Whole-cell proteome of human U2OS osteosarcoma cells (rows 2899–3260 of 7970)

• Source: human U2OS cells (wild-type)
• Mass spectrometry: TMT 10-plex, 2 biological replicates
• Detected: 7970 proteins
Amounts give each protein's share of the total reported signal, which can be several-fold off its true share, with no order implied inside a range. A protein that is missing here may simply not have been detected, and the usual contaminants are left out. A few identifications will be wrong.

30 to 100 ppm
• AACS [Q86V21]
• AARSD1 [Q9BTE6]
• ABHD14B [Q96IU4]
• ACAA1 [P09110]
• ACP2 [P11117]
• ADAM17 [P78536]
• ADI1 [Q9BV57]
• ALG5 [Q9Y673]
• ALMS1 [Q8TCU4]
• AMIGO2 [Q86SJ2]
• ANAPC2 [Q9UJX6]
• ANAPC4 [Q9UJX5]
• AP3S1 [Q92572]
• ARF5 [P84085]
• ARFGEF1 [Q9Y6D6]
• ARHGAP10 [A1A4S6]
• ARHGEF10 [O15013]
• ARHGEF7 [Q14155]
• ARIH2 [O95376]
• ARL6IP5 [O75915]
• ARMC10 [Q8N2F6]
• ARMCX3 [Q9UH62]
• ATP11B [Q9Y2G3]
• ATP5ME [P56385]
• ATP5MF [P56134]
• ATP5MK [Q96IX5]
• ATP6V1H [Q9UI12]
• ATR [Q13535]
• AURKA [O14965]
• BABAM2 [Q9NXR7]
• BAP1 [Q92560]
• BCKDHA [P12694]
• BCL2L13 [Q9BXK5]
• BLTP3A [Q6BDS2]
• BOLA2 [Q9H3K6]
• BRCA2 [P51587]
• BRK1 [Q8WUW1]
• BUB1 [O43683]
• C12orf57 [Q99622]
• C5orf22 [Q49AR2]
• CABIN1 [Q9Y6J0]
• CACNA2D1 [P54289]
• CASP2 [P42575]
• CAVIN2 [O95810]
• CCDC134 [Q9H6E4]
• CCDC22 [O60826]
• CCDC51 [Q96ER9]
• CCNY [Q8ND76]
• CD2BP2 [O95400]
• CDC20 [Q12834]
• CDK9 [P50750]
• CDKN2AIP [Q9NXV6]
• CENPC [Q03188]
• CENPH [Q9H3R5]
• CETN2 [P41208]
• CHAF1B [Q13112]
• CHD7 [Q9P2D1]
• CHID1 [Q9BWS9]
• CLGN [O14967]
• CLU [P10909]
• CNOT10 [Q9H9A5]
• CNOT7 [Q9UIV1]
• CNOT9 [Q92600]
• CNPY4 [Q8N129]
• COL6A1 [P12109]
• COQ5 [Q5HYK3]
• COQ8B [Q96D53]
• CREB1 [P16220]
• CROCC [Q5TZA2]
• CSTB [P04080]
• CTNNAL1 [Q9UBT7]
• CWC27 [Q6UX04]
• CYB5A [P00167]
• CYFIP2 [Q96F07]
• DAB2 [P98082]
• DBR1 [Q9UK59]
• DCUN1D1 [Q96GG9]
• DDX28 [Q9NUL7]
• DDX49 [Q9Y6V7]
• DGCR8 [Q8WYQ5]
• DHCR7 [Q9UBM7]
• DIAPH2 [O60879]
• DIMT1 [Q9UNQ2]
• DNAJC1 [Q96KC8]
• DNAJC21 [Q5F1R6]
• DOHH [Q9BU89]
• DPH2 [Q9BQC3]
• DPY19L1 [Q2PZI1]
• DPY30 [Q9C005]
• DR1 [Q01658]
• DUS2 [Q9NX74]
• EDC3 [Q96F86]
• EDF1 [O60869]
• EIF2B4 [Q9UI10]
• EIF4ENIF1 [Q9NRA8]
• EMC8 [O43402]
• EMSY [Q7Z589]
• EPG5 [Q9HCE0]
• EPS8 [Q12929]
• EXOC5 [O00471]
• EXOC8 [Q8IYI6]
• EXOSC2 [Q13868]
• EXOSC5 [Q9NQT4]
• EXOSC6 [Q5RKV6]
• EXT2 [Q93063]
• FAM114A2 [Q9NRY5]
• FAM3C [Q92520]
• FANCD2 [Q9BXW9]
• FAU [P62861]
• FECH [P22830]
• FKBP15 [Q5T1M5]
• FKBP8 [Q14318]
• FOCAD [Q5VW36]
• FUCA1 [P04066]
• FUCA2 [Q9BTY2]
• FXR2 [P51116]
• GABARAPL2 [P60520]
• GCFC2 [P16383]
• GCLM [P48507]
• GGA1 [Q9UJY5]
• GGCT [O75223]
• GHITM [Q9H3K2]
• GIT2 [Q14161]
• GLMN [Q92990]
• GMPPB [Q9Y5P6]
• GOLGA5 [Q8TBA6]
• GPX4 [P36969]
• GPX8 [Q8TED1]
• GSTZ1 [O43708]
• GXYLT1 [Q4G148]
• GYS1 [P13807]
• HAPLN1 [P10915]
• HARS2 [P49590]
• HCCS [P53701]
• HDGFL3 [Q9Y3E1]
• HELLS [Q9NRZ9]
• HELZ [P42694]
• HEXIM1 [O94992]
• HIRA [P54198]
• ILKAP [Q9H0C8]
• INTS11 [Q5TA45]
• INTS6 [Q9UL03]
• ITPA [Q9BY32]
• ITSN2 [Q9NZM3]
• JADE3 [Q92613]
• JAM3 [Q9BX67]
• KAT2A [Q92830]
• KDM3A [Q9Y4C1]
• KIF13B [Q9NQT8]
• KIF14 [Q15058]
• KIF1B [O60333]
• KIF3A [Q9Y496]
• KIF3B [O15066]
• KLC4 [Q9NSK0]
• KLHDC4 [Q8TBB5]
• KNOP1 [Q1ED39]
• KPNA1 [P52294]
• L1CAM [P32004]
• LAMB2 [P55268]
• LARP7 [Q4G0J3]
• LEO1 [Q8WVC0]
• LIN7C [Q9NUP9]
• LLPH [Q9BRT6]
• LPIN1 [Q14693]
• LRBA [P50851]
• LRCH4 [O75427]
• LUC7L [Q9NQ29]
• LUM [P51884]
• LZTFL1 [Q9NQ48]
• M6PR [P20645]
• MAD2L1 [Q13257]
• MAN2C1 [Q9NTJ4]
• MAP2K4 [P45985]
• MASTL [Q96GX5]
• MCAT [Q8IVS2]
• MED21 [Q13503]
• MFN1 [Q8IWA4]
• MGAT2 [Q10469]
• MICALL1 [Q8N3F8]
• MIS18A [Q9NYP9]
• MMS22L [Q6ZRQ5]
• MOB4 [Q9Y3A3]
• MORC2 [Q9Y6X9]
• MPHOSPH6 [Q99547]
• MRM1 [Q6IN84]
• MRM3 [Q9HC36]
• MRPL2 [Q5T653]
• MRPL53 [Q96EL3]
• MRPS2 [Q9Y399]
• MRPS21 [P82921]
• MT-ATP8 [P03928]
• MTA3 [Q9BTC8]
• MTHFS [P49914]
• MTMR12 [Q9C0I1]
• MTR [Q99707]
• MTX3 [Q5HYI7]
• MYL1/MYL3 [P05976]
• MYL6B [P14649]
• NADK2 [Q4G0N4]
• NAGK [Q9UJ70]
• NARF [Q9UHQ1]
• NBN [O60934]
• NCAPD3 [P42695]
• NCBP2 [P52298]
• NCBP3 [Q53F19]
• NCSTN [Q92542]
• NDST1 [P52848]
• NDUFA13 [Q9P0J0]
• NDUFA8 [P51970]
• NDUFAF1 [Q9Y375]
• NDUFB10 [O96000]
• NEDD4 [P46934]
• NEDD8 [Q15843]
• NELFA [Q9H3P2]
• NFIB [O00712]
• NFU1 [Q9UMS0]
• NGRN [Q9NPE2]
• NSRP1 [Q9H0G5]
• NSUN5 [Q96P11]
• NTPCR [Q9BSD7]
• NUCKS1 [Q9H1E3]
• NUDT11 [Q96G61]
• NUDT2 [P50583]
• NUP42 [O15504]
• OGFR [Q9NZT2]
• OPTN [Q96CV9]
• ORC5 [O43913]
• OTUD4 [Q01804]
• PAFAH1B3 [Q15102]
• PAGE2/PAGE2B [Q7Z2X7]
• PAPOLG [Q9BWT3]
• PATL1 [Q86TB9]
• PCCB [P05166]
• PCF11 [O94913]
• PCLAF [Q15004]
• PDAP1 [Q13442]
• PDCD10 [Q9BUL8]
• PDIA5 [Q14554]
• PDXK [O00764]
• PEX19 [P40855]
• PFKFB2 [O60825]
• PGLS [O95336]
• PHF10 [Q8WUB8]
• PHF20L1 [A8MW92]
• PHRF1 [Q9P1Y6]
• PIGK [Q92643]
• PIN1 [Q13526]
• PKP2 [Q99959]
• PKP4 [Q99569]
• PLA2G4A [P47712]
• PLD1 [Q13393]
• PMF1 [Q6P1K2]
• PMS2 [P54278]
• POLR1F [Q3B726]
• POM121 [Q96HA1]
• PPM1D [O15297]
• PRCC [Q92733]
• PREB [Q9HCU5]
• PRPSAP1 [Q14558]
• PTRHD1 [Q6GMV3]
• PVR [P15151]
• PXN [P49023]
• QSER1 [Q2KHR3]
• QTRT1 [Q9BXR0]
• RAB23 [Q9ULC3]
• RALA [P11233]
• RAPH1 [Q70E73]
• RBM7 [Q9Y580]
• RCC1L [Q96I51]
• RICTOR [Q6R327]
• RIOX1 [Q9H6W3]
• RO60 [P10155]
• RP2 [O75695]
• RPE [Q96AT9]
• RPL29 [P47914]
• RPUSD3 [Q6P087]
• RRAS [P10301]
• RRP1 [P56182]
• RSRC1 [Q96IZ7]
• RUFY1 [Q96T51]
• SAP30 [O75446]
• SCCPDH [Q8NBX0]
• SCPEP1 [Q9HB40]
• SDF2 [Q99470]
• SEC62 [Q99442]
• SEMA7A [O75326]
• SEPTIN5 [Q99719]
• SF3B5 [Q9BWJ5]
• SH3BP1 [Q9Y3L3]
• SHTN1 [A0MZ66]
• SIRT1 [Q96EB6]
• SMAD4 [Q13485]
• SMTN [P53814]
• SMYD5 [Q6GMV2]
• SNRPC [P09234]
• SNRPD1 [P62314]
• SNTB2 [Q13425]
• SORBS1 [Q9BX66]
• SP100 [P23497]
• SPG21 [Q9NZD8]
• SPRYD4 [Q8WW59]
• SPTBN2 [O15020]
• SRC [P12931]
• SRFBP1 [Q8NEF9]
• STAM2 [O75886]
• STAU2 [Q9NUL3]
• STK10 [O94804]
• STK11IP [Q8N1F8]
• STK38 [Q15208]
• STRN3 [Q13033]
• STX18 [Q9P2W9]
• SUMO1 [P63165]
• TACC1 [O75410]
• TAF7 [Q15545]
• TAF9 [Q16594]
• TBC1D13 [Q9NVG8]
• TBC1D5 [Q92609]
• TCF12 [Q99081]
• TCIRG1 [Q13488]
• TELO2 [Q9Y4R8]
• TGFB2 [P61812]
• TGM2 [P21980]
• TLE3 [Q04726]
• TLK2 [Q86UE8]
• TMED4 [Q7Z7H5]
• TMED7 [Q9Y3B3]
• TMX2 [Q9Y320]
• TOMM5 [Q8N4H5]
• TPM2 [P07951]
• TPRKB [Q9Y3C4]
• TRAPPC9 [Q96Q05]
• TRIM56 [Q9BRZ2]
• TRIP6 [Q15654]
• TRMT1 [Q9NXH9]
• TRMT2A [Q8IZ69]
• TRUB2 [O95900]
• TTC38 [Q5R3I4]
• TUBB3 [Q13509]
• TUFT1 [Q9NNX1]
• TXNL4A [P83876]
• UBA5 [Q9GZZ9]
• UBE2D3 [P61077]
• UBE2R2 [Q712K3]
• UBE2S [Q16763]
• UBR1 [Q8IWV7]
• UBXN1 [Q04323]
• UBXN6 [Q9BZV1]
• UCK2 [Q9BZX2]
• USP1 [O94782]
• VARS2 [Q5ST30]
• VPS33A [Q96AX1]
• WARS2 [Q9UGM6]
• WASF2 [Q9Y6W5]
• WDR26 [Q9H7D7]
• XRN1 [Q8IZH2]
• YEATS4 [O95619]
• ZC3H7B [Q9UGR2]
• ZNF280C [Q8ND82]
• ZNF318 [Q5VUA4]
• ZNF462 [Q96JM2]
• ZNF592 [Q92610]
• ZWINT [O95229]